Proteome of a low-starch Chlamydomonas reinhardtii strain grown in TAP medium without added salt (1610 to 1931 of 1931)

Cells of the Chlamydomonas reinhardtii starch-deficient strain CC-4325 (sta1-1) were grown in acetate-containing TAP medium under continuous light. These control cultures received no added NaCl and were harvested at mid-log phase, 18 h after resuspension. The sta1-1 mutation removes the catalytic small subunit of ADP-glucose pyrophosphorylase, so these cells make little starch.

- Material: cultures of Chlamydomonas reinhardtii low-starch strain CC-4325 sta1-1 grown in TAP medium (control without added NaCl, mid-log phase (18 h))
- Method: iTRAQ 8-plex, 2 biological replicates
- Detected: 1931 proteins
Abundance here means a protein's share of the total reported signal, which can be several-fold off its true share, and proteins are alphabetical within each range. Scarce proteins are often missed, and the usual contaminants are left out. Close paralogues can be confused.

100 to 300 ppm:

| Symbol | Name |
| --- | --- |
| ATPvA3 | V-type proton ATPase subunit a |
| CGLD10 | Transcriptional regulator-like protein |
| chlN | Light-independent protochlorophyllide reductase subunit N |
| CHLREDRAFT_106208 | COP9 signalosome subunit 6 |
| CHLREDRAFT_113407 | Predicted protein |
| CHLREDRAFT_116979 | Aminoimidazolecarboximide ribonucleotide transformylase |
| CHLREDRAFT_119356 | Predicted protein |
| CHLREDRAFT_129201 | Predicted protein |
| CHLREDRAFT_134139 | Predicted protein |
| CHLREDRAFT_146239 | Predicted protein |
| CHLREDRAFT_147115 | Predicted protein |
| CHLREDRAFT_148239 | Predicted protein |
| CHLREDRAFT_170822 | Predicted protein |
| CHLREDRAFT_175796 | Predicted protein |
| CHLREDRAFT_179730 | Predicted protein |
| CHLREDRAFT_182811 | Zinc finger protein, RING-type |
| CHLREDRAFT_184027 | Ysc84 actin-binding domain-containing protein |
| CHLREDRAFT_184951 | Coiled-coil domain-containing protein 12 |
| CHLREDRAFT_185032 | SnoaL-like domain-containing protein |
| CHLREDRAFT_185446 | Predicted protein |
| CHLREDRAFT_186347 | Predicted protein |
| CHLREDRAFT_186367 | Predicted protein |
| CHLREDRAFT_188847 | Predicted protein |
| CHLREDRAFT_188925 | Long-chain-fatty-acid CoA ligase |
| CHLREDRAFT_189375 | Uncharacterized protein |
| CHLREDRAFT_189778 | WD40 repeat-containing protein SMU1 |
| CHLREDRAFT_190926 | Carbohydrate kinase PfkB domain-containing protein |
| CHLREDRAFT_192728 | Predicted protein |
| CHLREDRAFT_194638 | Uncharacterized protein |
| CHLREDRAFT_195494 | Predicted protein |
| CHLREDRAFT_206019 | Putative uncharacterized protein |
| CHLREDRAFT_31082 | Protein phosphatase 5-like protein |
| CHLREDRAFT_53560 | Obg-like ATPase 1 |
| CHLRE_02g142266v5 | CYP97A5 |
| CHLRE_07g324550v5 | Putative D-lactate dehydrogenase |
| COPE1 | Epsilon-cop |
| CPL1 | Predicted protein |
| CPLD52 | Predicted protein |
| FAK2 | Flagellar adenylate kinase |
| FAP189 | Flagellar associated protein |
| FAP294 | Flagellar associated protein |
| FKB16-4 | Peptidyl-prolyl cis-trans isomerase |
| GRX3 | Glutaredoxin, CGFS type |
| HIS7 | Imidazole glycerol phosphate synthase |
| HSP22E | Heat shock protein 22E |
| KLP1 | Kinesin-like protein KLP1 |
| Lhl4 | High intensity light-inducible lhc-like gene |
| MYG1 | MYG1/GAMM1-like protein |
| NOT1 | Component of CCR4-NOT transcriptional regulator complex |
| PCP1 | Papain-type cysteine protease |
| PF6 | Flagellar central pair-associated protein |
| PHC14 | Cell wall protein pherophorin-C14 |
| PHX1 | Prolyl 4-hydroxylase alpha-1 subunit-like protein |
| QCR8 | Ubiquinol:cytochrome c oxidoreductase 9 kDa subunit |
| RIB72 | Protofilament ribbon protein of flagellar microtubules |
| rps2-2 | Putative ribosomal protein uS2-like |
| RPT6 | 26S proteasome regulatory subunit |
| SEC1 | SM/Sec1-family protein |
| SMP8 | Sm protein |
| SYP5 | Qc-SNARE protein |
| tmt1 | Gamma-tocopherol methyltransferase |
| VPS45 | SM/Sec1-family protein |

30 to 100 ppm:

| Gene | Description |
| --- | --- |
| A8J3C0 | Peptidyl-prolyl cis-trans isomerase |
| ACK1 | Probable acetate kinase |
| ACS1 | Acetyl CoA synthetase |
| AGG4 | Agg2 paralog |
| AGT2 | Alanine-glyoxylate transaminase |
| AMI2 | Amidase |
| AP1M1 | Mu1-Adaptin |
| ARC | MOSC domain-containing protein |
| ASA5 | Mitochondrial F1F0 ATP synthase associated 14.3 kDa protein |
| ASPS1 | Aspartyl-tRNA synthetase |
| AST2 | Aspartate aminotransferase |
| BBS3B | ARF-like small GTPase |
| BIOA | Diaminopelargonic acid synthase |
| BPL1 | Holocarboxylase synthetase |
| CGL20 | Predicted protein |
| CGL30 | PsbP C-terminal domain-containing protein |
| CGL31 | 4a-hydroxytetrahydrobiopterin dehydratase |
| CGL36 | Transmembrane protein |
| chlapsin | Aspartic proteinase |
| chlL | Light-independent protochlorophyllide reductase iron-sulfur ATP-binding protein |
| CHLREDRAFT_100959 | Predicted protein |
| CHLREDRAFT_105119 | Predicted protein |
| CHLREDRAFT_105568 | Predicted protein |
| CHLREDRAFT_105835 | Predicted protein |
| CHLREDRAFT_106366 | Predicted protein |
| CHLREDRAFT_112723 | Predicted protein |
| CHLREDRAFT_11299 | Galactokinase-like protein |
| CHLREDRAFT_115432 | Predicted protein |
| CHLREDRAFT_116921 | Predicted protein |
| CHLREDRAFT_119255 | Kinesin-like protein |
| CHLREDRAFT_121923 | GTP-binding protein |
| CHLREDRAFT_122261 | Predicted protein |
| CHLREDRAFT_123659 | Predicted protein |
| CHLREDRAFT_126704 | Glycerol-3-phosphate acyltransferase |
| CHLREDRAFT_128289 | Isovaleryl-CoA dehydrogenase, mitochondrial |
| CHLREDRAFT_132291 | Predicted protein |
| CHLREDRAFT_133238 | Acetyl-coa carboxylase beta-carboxyltransferase subunit of plastidic multimeric ACCase |
| CHLREDRAFT_134305 | NADH oxidase |
| CHLREDRAFT_136822 | CTLH domain-containing protein |
| CHLREDRAFT_137306 | Predicted protein |
| CHLREDRAFT_137335 | Uncharacterized protein |
| CHLREDRAFT_137578 | phenylalanine--tRNA ligase |
| CHLREDRAFT_137847 | Predicted protein |
| CHLREDRAFT_139789 | Intraflagellar transport protein 122 homolog |
| CHLREDRAFT_141422 | Predicted protein |
| CHLREDRAFT_141464 | Predicted protein |
| CHLREDRAFT_141595 | Predicted protein |
| CHLREDRAFT_142024 | ABC transporter domain-containing protein |
| CHLREDRAFT_142787 | Predicted protein |
| CHLREDRAFT_143005 | NUC153 domain-containing protein |
| CHLREDRAFT_143611 | Histone methyltransferase |
| CHLREDRAFT_143867 | Predicted protein |
| CHLREDRAFT_144891 | Protein tyrosine kinase |
| CHLREDRAFT_145084 | Predicted protein |
| CHLREDRAFT_145274 | Predicted protein |
| CHLREDRAFT_145565 | Predicted protein |
| CHLREDRAFT_146423 | Uncharacterized protein |
| CHLREDRAFT_146449 | Predicted protein |
| CHLREDRAFT_147368 | Fcf2 pre-rRNA processing C-terminal domain-containing protein |
| CHLREDRAFT_147894 | Predicted protein |
| CHLREDRAFT_148095 | Predicted protein |
| CHLREDRAFT_148103 | Predicted protein |
| CHLREDRAFT_148348 | Predicted protein |
| CHLREDRAFT_148820 | Predicted protein |
| CHLREDRAFT_148848 | Predicted protein |
| CHLREDRAFT_148979 | Predicted protein |
| CHLREDRAFT_149066 | Small ubiquitin-related modifier |
| CHLREDRAFT_150730 | Predicted protein |
| CHLREDRAFT_151323 | Predicted protein |
| CHLREDRAFT_151809 | Predicted protein |
| CHLREDRAFT_152090 | Predicted protein |
| CHLREDRAFT_153238 | Predicted protein |
| CHLREDRAFT_154039 | Predicted protein |
| CHLREDRAFT_154790 | Predicted protein |
| CHLREDRAFT_156256 | Phycocyanobilin ferredoxin oxidoreductase-like protein |
| CHLREDRAFT_156470 | Predicted protein |
| CHLREDRAFT_160761 | Tyrosine specific protein phosphatases domain-containing protein |
| CHLREDRAFT_16242 | Programmed cell death protein 2 |
| CHLREDRAFT_164198 | Uncharacterized protein |
| CHLREDRAFT_168275 | Predicted protein |
| CHLREDRAFT_168661 | Predicted protein |
| CHLREDRAFT_169610 | Predicted protein |
| CHLREDRAFT_170884 | Predicted protein |
| CHLREDRAFT_171378 | Predicted protein |
| CHLREDRAFT_171955 | Predicted protein |
| CHLREDRAFT_172647 | Predicted protein |
| CHLREDRAFT_172988 | Predicted protein |
| CHLREDRAFT_173010 | Predicted protein |
| CHLREDRAFT_173216 | Predicted protein |
| CHLREDRAFT_173284 | Predicted protein |
| CHLREDRAFT_176229 | Predicted protein |
| CHLREDRAFT_176488 | Predicted protein |
| CHLREDRAFT_176627 | Predicted protein |
| CHLREDRAFT_176680 | Predicted protein |
| CHLREDRAFT_182433 | Translocon-associated protein beta |
| CHLREDRAFT_182663 | Solanesyl diphosphate synthase |
| CHLREDRAFT_182946 | Predicted protein |
| CHLREDRAFT_183515 | Uncharacterized protein |
| CHLREDRAFT_184200 | Mitochondrial protein of LYR family |
| CHLREDRAFT_184513 | Predicted protein |
| CHLREDRAFT_184636 | Uncharacterized protein |
| CHLREDRAFT_184946 | ABM domain-containing protein |
| CHLREDRAFT_185980 | Programmed cell death protein 5 |
| CHLREDRAFT_186030 | Fe-S oxidoreductase |
| CHLREDRAFT_187053 | Predicted protein |
| CHLREDRAFT_187379 | Protein with predicted nucleoside-diphosphate-sugar epimerase activity |
| CHLREDRAFT_187415 | Uncharacterized protein |
| CHLREDRAFT_188120 | Myo-inositol-1-phosphate synthase |
| CHLREDRAFT_188156 | Predicted protein |
| CHLREDRAFT_188672 | Predicted protein |
| CHLREDRAFT_188712 | Predicted protein |
| CHLREDRAFT_189217 | DUF7886 domain-containing protein |
| CHLREDRAFT_189378 | Predicted protein |
| CHLREDRAFT_189454 | Predicted protein |
| CHLREDRAFT_190065 | Predicted protein |
| CHLREDRAFT_190128 | Subtilase-like serine protease |
| CHLREDRAFT_190610 | EF-hand domain-containing protein |
| CHLREDRAFT_190746 | Uncharacterized protein |
| CHLREDRAFT_190833 | Nucleolar protein |
| CHLREDRAFT_190866 | Predicted protein |
| CHLREDRAFT_190882 | ZNF380 coiled-coil domain-containing protein |
| CHLREDRAFT_190925 | Gelsolin |
| CHLREDRAFT_191001 | BAR domain-containing protein |
| CHLREDRAFT_191008 | Uncharacterized protein |
| CHLREDRAFT_191061 | Protochlorophyllide reductase |
| CHLREDRAFT_191310 | Uncharacterized protein |
| CHLREDRAFT_191447 | Predicted protein |
| CHLREDRAFT_191510 | Predicted protein |
| CHLREDRAFT_192123 | RuvB-like helicase |
| CHLREDRAFT_192356 | Predicted protein |
| CHLREDRAFT_192823 | Putative uncharacterized protein |
| CHLREDRAFT_192969 | Uncharacterized protein |
| CHLREDRAFT_193064 | Uncharacterized protein |
| CHLREDRAFT_193473 | Predicted protein |
| CHLREDRAFT_193566 | Phosphoribosylaminoimidazole-succinocarboxamide synthase, chloroplastic |
| CHLREDRAFT_193822 | Polyadenylate binding protein |
| CHLREDRAFT_194060 | Predicted protein |
| CHLREDRAFT_194103 | Nitric oxide synthase-interacting protein zinc-finger domain-containing protein |
| CHLREDRAFT_194226 | Glutathione S-transferase |
| CHLREDRAFT_194454 | Predicted protein |
| CHLREDRAFT_194687 | Thioredoxin-like protein |
| CHLREDRAFT_194802 | Predicted protein |
| CHLREDRAFT_195064 | EF-hand domain-containing protein |
| CHLREDRAFT_195234 | Thioredoxin-like/ATP binding protein |
| CHLREDRAFT_195881 | Protein kinase |
| CHLREDRAFT_205573 | Putative uncharacterized protein |
| CHLREDRAFT_205586 | Putative uncharacterized protein |
| CHLREDRAFT_205607 | Uncharacterized protein |
| CHLREDRAFT_205624 | p23 co-chaperone of HSP90 system |
| CHLREDRAFT_205645 | DNA/RNA non-specific endonuclease |
| CHLREDRAFT_205657 | Uncharacterized protein |
| CHLREDRAFT_205673 | Predicted protein |
| CHLREDRAFT_205696 | Inositol polyphosphate kinase |
| CHLREDRAFT_206159 | Prolyl-tRNA synthetase |
| CHLREDRAFT_76989 | UDP galactose transporter-related protein |
| CHLREDRAFT_93340 | Predicted protein |
| CHLREDRAFT_93396 | Predicted protein |
| CHLREDRAFT_95505 | Predicted protein |
| CHLREDRAFT_96534 | Predicted protein |
| CHLREDRAFT_96655 | Predicted protein |
| CHLREDRAFT_96789 | Glycerol-3-phosphate dehydrogenase |
| CHLREDRAFT_99071 | Predicted protein |
| CLR3 | Predicted protein of CLR family |
| COG6 | Component of oligomeric golgi complex 6 |
| cox2a | Cytochrome c oxidase subunit II |
| COX5C | Cytochrome c oxidase 11 kD subunit |
| CPO1 | Uncharacterized protein |
| CRD1 | Magnesium-protoporphyrin IX monomethyl ester [oxidative] cyclase 1, chloroplastic |
| CrMRP2 | Putative ABC transporter |
| CYN22 | Peptidyl-prolyl cis-trans isomerase |
| CYN40 | Peptidyl-prolyl cis-trans isomerase, cyclophilin-type |
| CYN65 | Peptidyl-prolyl cis-trans isomerase, cyclophilin-type |
| DAK1 | Dihydroxyacetone kinase |
| DBP2 | DEAD-box RNA helicase |
| DNJ6 | DnaJ-like protein |
| DRC8 | Dynein regulatory complex protein 8 |
| EIF6A | Eukaryotic translation initiation factor 6 |
| ERM4 | ERD4-related membrane protein |
| EZY12 | UDP-glucose 6-dehydrogenase |
| FAP160 | Acid phosphatase |
| FAP179 | Flagellar associated protein |
| FAP187 | Flagellar associated protein |
| FAP21 | Flagella associated protein |
| FAP277 | Flagellar associated protein, protease inhibitor-like protein |
| FAS2 | Fasciclin-like protein |
| FKB42 | Peptidyl-prolyl cis-trans isomerase, FKBP-type |
| GIDA1 | tRNA uridine 5-carboxymethylaminomethyl modification enzyme |
| GLD1 | Glucose-6-phosphate-1-dehydrogenase |
| GLK1 | Glucokinase |
| HDH1 | Histidinol dehydrogenase, chloroplastic |
| HSP70D | Heat shock protein 70D |
| HTB20 | Histone H2B |
| IFT80 | Intraflagellar transport particle protein 80 |
| INFB | Organellar translation initiation factor |
| LHCBP1 | Chlorophyll a-b binding protein |
| Lhl1 | Early light-inducible protein |
| LPA1 | Membrane GTP-binding protein LepA |
| MAPK5 | Mitogen-activated protein kinase |
| MCM6 | Minichromosome maintenance protein 6 |
| MIP1 | Aquaporin, glycerol transport activity |
| MPPA1 | Mitochondrial processing peptidase alpha subunit |
| MRPL23 | Mitochondrial ribosomal protein L23 |
| NCPR1 | ADPH--cytochrome P450 reductase-related protein |
| NIFS2 | Cysteine desulfurase |
| NMT1 | Glycylpeptide N-tetradecanoyltransferase |
| OASTL1 | Cysteine synthase |
| ODA1 | Outer dynein arm protein 1 |
| ODA2 | Flagellar outer dynein arm heavy chain gamma |
| ODA3 | Mr 105,000 outer dynein arm docking complex protein |
| OHP1 | Low CO2 and stress-induced one-helix protein |
| OMT1 | Oxoglutarate:malate antiporter |
| PDI5 | Protein disulfide isomerase |
| PHR2 | Class II DNA photolyase |
| PLAP2 | Plastid lipid associated protein |
| plc | Phosphoinositide phospholipase C |
| POA6 | Proteasome subunit alpha type |
| PROB1 | Glutamate 5-kinase |
| PRP6 | Splicing factor, component of the U4/U6-U5 snRNP complex |
| PRT1 | Anthranilate phosphoribosyltransferase |
| PUF4 | Puf protein |
| RAD50 | DNA repair protein |
| RCL1 | RNA terminal 3 phosphate cyclase |
| RNJ1 | Chloroplast RNase J variant 2 |
| RPA1 | DNA-directed RNA polymerase subunit |
| RPL38 | 60S ribosomal protein L38 |
| RPN10 | 26S proteasome regulatory subunit |
| RPN9 | 26S proteasome regulatory subunit |
| rpoB1 | DNA-directed RNA polymerase subunit beta N-terminal section |
| rpoC2 | DNA-directed RNA polymerase subunit beta'' |
| RPPK1 | Ribose-phosphate pyrophosphokinase |
| RPS21 | 40S ribosomal protein S21 |
| RSP7 | Radial spoke protein 7 |
| SEC24A | COP-II coat subunit |
| SHKF1 | Shikimate kinase |
| SMP2 | Small nuclear ribonucleoprotein polypeptide G |
| SOUL3 | SOUL heme-binding protein |
| SPL2m | Splicing factor |
| STPK9 | Serine/threonine protein kinase 9 |
| SWB1 | SWIB domain-containing protein 1 |
| SYP3 | Qa-SNARE protein, Sed5/Syntaxin5-family |
| THY28 | Thymocyte nuclear protein 1 |
| TIM9 | Mitochondrial inner membrane translocase |
| TLA1 | Chlorophyll antenna size regulatory protein |
| TOM40 | 40 kDa translocon at mitochondrial outer envelope membrane |
| TPR4 | Predicted chloroplast-targeted protein |
| TRS33 | Component of TRAPP complex |
| VPS4 | AAA-ATPase of VPS4/SKD1 family |
| YCF39-1 | Pyridine nucleotide binding protein |

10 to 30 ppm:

| Symbol | Description |
| --- | --- |
| CFAP52 | Cilia- and flagella-associated protein 52 |
| CHLREDRAFT_100208 | Predicted protein |
| CHLREDRAFT_151307 | 3-hydroxyisobutyryl-CoA hydrolase |
| CHLREDRAFT_173311 | Predicted protein |
| CHLREDRAFT_188073 | Predicted protein |
| CHLREDRAFT_188478 | Predicted protein |
| CPLD46 | DEAD/DEAH-box helicase |
| NDA1 | Mitochondrial type-II NADH dehydrogenase |
| NS | NAD+ synthase |
| Q6PLP8 | Small-subunit processome Utp12 domain-containing protein |
| SNF7 | Component of the ESCRT-III complex |

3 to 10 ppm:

| Gene name | Protein |
| --- | --- |
| CHLREDRAFT_148023 | U2 snRNP auxiliary factor, large subunit |